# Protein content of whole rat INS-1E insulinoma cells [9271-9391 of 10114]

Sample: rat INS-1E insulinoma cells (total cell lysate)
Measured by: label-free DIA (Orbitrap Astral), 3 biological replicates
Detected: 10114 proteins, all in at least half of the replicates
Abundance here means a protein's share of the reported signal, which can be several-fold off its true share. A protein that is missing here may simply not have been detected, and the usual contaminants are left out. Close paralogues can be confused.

Guanylate cyclase soluble subunit beta-1 (Gucy1b1) [P20595]: 0.47 ppm; Zinc finger protein 458 (Zfp457) [A0A0G2K3E5]: 0.47 ppm; Gem-associated protein 7 (Gemin7) [A0A8I6AGJ9]: 0.47 ppm; Endoplasmic reticulum membrane-associated RNA degradation protein (Ermard) [Q3B8R1]: 0.46 ppm; AarF domain-containing protein kinase 1 (Adck1) [A0A8I5Y874]: 0.46 ppm; ERBB receptor feedback inhibitor 1 (Errfi1) [P05432]: 0.46 ppm; Zinc finger protein 518B (Zfp518b) [D4ABC6]: 0.46 ppm; Family with sequence similarity 210, member B (Fam210b) [A6KKW6]: 0.46 ppm; Cyclic AMP-responsive element-binding protein 3-like protein 1 (Creb3l1) [Q66HA2]: 0.46 ppm; Coiled-coil domain containing 187 (Ccdc187) [A0A8I6A4B3]: 0.46 ppm; Potassium channel tetramerization domain containing 2 (Kctd2) [A0ABK0MAK8]: 0.46 ppm.
SH3 domain-binding protein 4 (Sh3bp4) [Q9JJS5]: 0.46 ppm; Zinc finger protein 119b like (Zfp119bl) [A0A8I5Y998]: 0.45 ppm; Zinc finger protein 878 (Zfp878) [A0A0G2KB80]: 0.45 ppm; Collagen alpha-1(I) chain (Col1a1) [P02454]: 0.45 ppm; U-box domain containing 5 (Ubox5) [F7F9W0]: 0.45 ppm; TCF3 fusion partner homolog (Tfpt) [Q9JMG6]: 0.45 ppm; Ankyrin repeat domain-containing protein 9 (Ankrd9) [Q6P755]: 0.45 ppm; Small membrane A-kinase anchor protein (C9h2orf88) [A0ABK0LCK5]: 0.45 ppm; Death domain-containing membrane protein NRADD (Nradd) [Q8K5A9]: 0.45 ppm; Dehydrogenase/reductase SDR family member 11 (Dhrs11) [G3V978]: 0.45 ppm; Ankyrin repeat domain 39 (Ankrd39) [A0A8I5ZSF1]: 0.45 ppm.
Synaptotagmin-3 (Syt3) [P40748]: 0.45 ppm; Growth arrest-specific protein 7 (Gas7) [O55148]: 0.45 ppm; Serine/threonine-protein kinase PLK4 (Plk4) [B2GUY1]: 0.45 ppm; Kelch-like protein 20 (Klhl20) [D3Z8N4]: 0.45 ppm; Sestrin 3 (Sesn3) [A0ABK0LZQ4]: 0.45 ppm; Myelin protein zero-like protein 1 (Mpzl1) [Q6AYT8]: 0.45 ppm; Proline rich 15-like (Prr15l) [A0A8I6A962]: 0.45 ppm; Grainyhead-like transcription factor 1 (Grhl1) [A0A0G2JTY1]: 0.45 ppm; procollagen-proline 3-dioxygenase (P3h3) [A0AA76ENW5]: 0.45 ppm; EP300 interacting inhibitor of differentiation 2 (Eid2) [A0ABK0LMG4]: 0.44 ppm; E3 ubiquitin-protein ligase Mdm2 (Mdm2) [A0A0G2JVC1]: 0.44 ppm.
Monocarboxylate transporter 14 (Slc16a14) [D4A0E5]: 0.44 ppm; Family with sequence similarity 163, member B (Fam163b) [D3Z988]: 0.44 ppm; Mitotic spindle organizing protein 1 (Mzt1) [A0A8I5ZZ71]: 0.44 ppm; Zinc finger protein 433 like (Zfp433l) [A0A8I6A4K5]: 0.44 ppm; Hexosyltransferase (Chpf) [Q5XIQ8]: 0.43 ppm; Serine/threonine-protein kinase SIK1 (Sik1) [Q9R1U5]: 0.43 ppm; Zinc finger protein 307 (Zkscan4) [D3ZCK0]: 0.43 ppm; Transmembrane protein 179 (Tmem179) [E9PU04]: 0.43 ppm; Potassium voltage-gated channel subfamily A member 2 (Kcna2) [P63142]: 0.43 ppm; Nuclear receptor subfamily 2, group F, member 1 (Nr2f1) [F2Z3S9]: 0.43 ppm; Small nuclear ribonucleoprotein U11/U12 subunit 25 (Snrnp25) [D3ZE11]: 0.43 ppm.
Solute carrier family 10, member 3 (Slc10a3) [Q5RJP6]: 0.43 ppm; Similar to human chromosome 8 open reading frame 76 (C7h8orf76) [A0A0G2JXK6]: 0.43 ppm; Basic, immunoglobulin-like variable motif containing (Bivm) [D4A204]: 0.43 ppm; Collagen type IV alpha 1 chain (Col4a1) [A0ABK0LBV2]: 0.43 ppm; AlkB homolog 4, lysine demethylase (Alkbh4) [A6J081]: 0.42 ppm; snRNA-activating protein complex subunit 3 (Snapc3) [Q5BK68]: 0.42 ppm; Extracellular leucine-rich repeat and fibronectin type III domain containing 2 (Elfn2) [D3ZH36]: 0.42 ppm; Eukaryotic translation initiation factor 2-alpha kinase 1 (Eif2ak1) [A0A8I6G5F3]: 0.42 ppm; AT-rich interactive domain-containing protein 3 (Arid3a) [A0A1W2Q6P0]: 0.42 ppm; WD repeat domain 25 (ENSRNOG00000066526) [A0A8I6A8M5]: 0.42 ppm; Highly divergent homeobox (Hdx) [A0ABK0LKA8]: 0.42 ppm.
Zinc finger C4H2-type containing (Zc4h2) [A0A0G2K2W7]: 0.42 ppm; Fibromodulin (Fmod) [P50609]: 0.42 ppm; F-box only protein 8 (Fbxo8) [Q5M7U1]: 0.42 ppm; DNA polymerase epsilon 4, accessory subunit (Pole4) [A0ABK0L8D4]: 0.42 ppm; Zinc finger and BTB domain-containing protein 5 (Zbtb5) [D3ZFS3]: 0.42 ppm; Hyaluronidase (Hyal2) [G3V7P9]: 0.42 ppm; Solute carrier family 26 member 11 (Slc26a11) [A0ABK0LZ72]: 0.42 ppm; Diacylglycerol kinase alpha (Dgka) [P51556]: 0.41 ppm; DNA-directed RNA polymerase I subunit RPA12 (Polr1h) [Q6MFY5]: 0.41 ppm; KIAA1958 homolog (Kiaa1958) [A0ABK0M871]: 0.41 ppm; Dual specificity protein phosphatase 10 (Dusp10) [D3ZBG7]: 0.41 ppm.
Tyrosine-protein kinase receptor (Insr) [A0A8J8Y5N6]: 0.41 ppm; Synapse defective Rho GTPase homolog 2 (Syde2) [F1LVD8]: 0.41 ppm; Pogo transposable element derived with KRAB domain (Pogk) [A0A8I6A8F7]: 0.41 ppm; Zinc finger protein 431-like (ENSRNOG00000068622) [A0A8I6GLV5]: 0.41 ppm; Transcription elongation factor A protein 2 (Tcea2) [Q63799]: 0.41 ppm; Deformed epidermal autoregulatory factor 1 homolog (Deaf1) [O88450]: 0.41 ppm; Similar to human chromosome 15 open reading frame 61 (C8h15orf61) [D3ZSK9]: 0.41 ppm; 3-oxo-5-alpha-steroid 4-dehydrogenase 1 (Srd5a1) [P24008]: 0.4 ppm; Zinc finger protein 449 (Zfp449) [M0R5T3]: 0.4 ppm; Protein ARMCX6 (Armcx6) [Q66HF0]: 0.4 ppm; Metalloendopeptidase OMA1, mitochondrial (Oma1) [D3ZS74]: 0.4 ppm.
Solute carrier family 2, facilitated glucose transporter member 4 (Slc2a4) [P19357]: 0.4 ppm; Claudin-12 (Cldn12) [D4A8Y0]: 0.4 ppm; Kelch-like family member 18 (Klhl18) [A0A8I5ZLS4]: 0.4 ppm; Testis expressed 9 (Tex9) [A0A0G2K5Y3]: 0.4 ppm; GLI family zinc finger 4 (Gli4) [A0A0G2K898]: 0.4 ppm; Peptide-methionine (R)-S-oxide reductase (Msrb3) [A0A8I5ZZ33]: 0.4 ppm; snRNA-activating protein complex subunit 2 (Snapc2) [Q68FX5]: 0.4 ppm; Arf-GAP with GTPase, ANK repeat and PH domain-containing protein 2 (Agap2) [Q8CGU4]: 0.4 ppm; Nuclear receptor binding factor 2 (Nrbf2) [A0ABK0LUJ5]: 0.4 ppm; Cold shock domain-containing protein C2 (Csdc2) [Q63430]: 0.39 ppm; Zinc finger protein 341 (Zfp341) [F7ETL6]: 0.39 ppm.
Bone marrow stromal antigen 2 (Bst2) [Q811A2]: 0.39 ppm; Zinc finger MYND domain-containing protein 19 (Zmynd19) [Q7TSV3]: 0.39 ppm; Friend virus susceptibility 1 (ENSRNOG00000064080) [A0A8I6A5K8]: 0.39 ppm; YAE1 maturation factor of ABCE1 (Yae1) [D4AEK7]: 0.39 ppm, found in 2 of 3; PDZ domain containing 4 (Pdzd4) [D3ZLI9]: 0.39 ppm; Plasminogen activator inhibitor 1 (Serpine1) [P20961]: 0.39 ppm; Ubiquitin carboxyl-terminal hydrolase (Usp45) [A0A0G2K4S7]: 0.39 ppm; Pleckstrin homology domain-containing family J member 1 (Plekhj1) [A0ABK0L4U0]: 0.39 ppm; Zinc finger protein 108 (Zfp108) [A0A8I6AF39]: 0.39 ppm, found in 2 of 3; Gamma-aminobutyric acid receptor subunit gamma-2 (Gabrg2) [P18508]: 0.39 ppm; Dual specificity phosphatase 16 (Dusp16) [D4A3W6]: 0.39 ppm.
Basic helix-loop-helix family, member e41 (Bhlhe41) [A0ABK0LW56]: 0.39 ppm; Cytochrome P450, family 46, subfamily a, polypeptide 1 (Cyp46a1) [A0ABK0LFA2]: 0.38 ppm; Homeobox protein cut-like (Cux2) [A0ABK0KWU3]: 0.38 ppm; Major facilitator superfamily domain containing 13A (Mfsd13a) [A0A8I5ZRA8]: 0.38 ppm; Coronin (Coro6) [A0A8I5ZWB1]: 0.38 ppm; Meteorin-like protein (Metrnl) [Q5RJL6]: 0.38 ppm; Adhesion G protein-coupled receptor A3 (Adgra3) [A0A0G2JSU2]: 0.38 ppm; tRNA (uracil-O(2)-)-methyltransferase (Trmt44) [D3ZS79]: 0.38 ppm; Zinc finger protein 267 (Zfp267) [F1LX23]: 0.38 ppm; Kinesin family member 1C (Kif1c) [F1M9C8]: 0.38 ppm; MAPK regulated co-repressor interacting protein 2 (Mcrip2) [A0A8I6A8M7]: 0.38 ppm.
Transient receptor potential cation channel, subfamily C, member 4 (Trpc4) [A0A8I6APN9]: 0.38 ppm; Ng35 protein (Zbtb12) [B5DFJ8]: 0.38 ppm; Kelch-like family member 5 (Klhl5) [Q1EG90]: 0.38 ppm; Carbohydrate sulfotransferase (Chst12) [Q498S0]: 0.38 ppm; Coiled-coil domain containing 71-like (Ccdc71l) [F1M119]: 0.38 ppm; Forkhead box protein M1 (Foxm1) [P97691]: 0.38 ppm; F-box protein 5 (Fbxo5) [A6KIN9]: 0.38 ppm; Aldo-keto reductase family 1, member C13 (Akr1c13) [A0ABK0LCF2]: 0.38 ppm; SAC3 domain containing 1 (Sac3d1) [D3ZT97]: 0.38 ppm; Formin-like 1 (Fmnl1) [A0A0G2JYU6]: 0.38 ppm; THAP domain-containing protein 1 (Thap1) [Q5U208]: 0.38 ppm.